== PF3D7_1449500 (AP2 domain transcription factor AP2-O5, putative), Plasmodium falciparum [Q8IKY0] ==

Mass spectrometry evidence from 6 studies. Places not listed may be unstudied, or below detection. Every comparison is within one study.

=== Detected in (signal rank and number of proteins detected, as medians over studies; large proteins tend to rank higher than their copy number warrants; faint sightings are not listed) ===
• asexual blood stage (Plasmodium falciparum with Homo sapiens) | #790 of 5900 (1 study)
• gametocytes | #800 of 4300 (1 study)
• cultured cells | #980 of 3800 (2 studies, 700 to 1300)
• cultured cells (Plasmodium falciparum with Homo sapiens) | #1700 of 2500 (1 study)

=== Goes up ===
• Plasmodium falciparum parasites in cultured human red blood cells, whole cell lysate | GID1 knockout vs wild type | 1.6× (n=5)
• Plasmodium falciparum parasites in cultured human red blood cells, whole cell lysate | GID2 knockout vs wild type | 2.1× (n=5)

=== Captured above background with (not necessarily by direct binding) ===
• GFP-trap pull-downs from nuclear extract of mixed-stage asexual Plasmodium falciparum 3D7 parasites | PHD2-GFP pull-down vs control beads | 2.7× (n=4)
• GFP-trap pull-downs from nuclear extract of mixed-stage asexual Plasmodium falciparum 3D7 parasites | BDP1-GFP pull-down vs control beads | 2.8× (n=4)
• GFP-trap pull-downs from nuclear extract of mixed-stage asexual Plasmodium falciparum 3D7 parasites | PF3D7_0306100-GFP pull-down vs control beads | 4.6× (n=4)
• GFP-trap pull-downs from nuclear extract of mixed-stage asexual Plasmodium falciparum 3D7 parasites | PF3D7_1225200-GFP pull-down vs control beads | 4.8× (n=4)
• anti-HA immunoprecipitates from Plasmodium falciparum DiCre clone II3 parasites in human erythrocytes at 16 h post-invasion | PfAP2-P-3HA pull-down vs control pull-down | 6.6× (n=3)